Sus scrofa PANK4 (4'-phosphopantetheine phosphatase) [A0A286ZVD4]

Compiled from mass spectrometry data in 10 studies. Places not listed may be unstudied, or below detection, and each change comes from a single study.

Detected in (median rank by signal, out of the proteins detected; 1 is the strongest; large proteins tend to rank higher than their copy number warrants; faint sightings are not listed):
- heart; no. 590 of 2400 (1 study)
- heart left ventricle; no. 770 of 3500 (1 study)
- left ventricle; no. 1300 of 5000 (1 study)
- right ventricle; no. 1400 of 5000 (1 study)
- right atrium; no. 1500 of 5200 (1 study)
- left atrium; no. 1600 of 5200 (1 study)
- skeletal muscle; no. 1500 of 3000 (1 study)
- longissimus dorsi muscle; no. 2000 of 5100 (1 study)
- pituitary gland; no. 2900 of 6400 (1 study)
- liver; no. 3000 of 5600 (1 study)
- caudate nucleus; no. 2900 of 5100 (1 study)
- pancreas; no. 4200 of 6500 (2 studies, 3800 to 4600)

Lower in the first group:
- skeletal muscle (tibialis cranialis) of 3.5-month-old pigs | Duchenne muscular dystrophy model (DMD exon 52 deletion) vs wild type | 1.7-fold (n=3)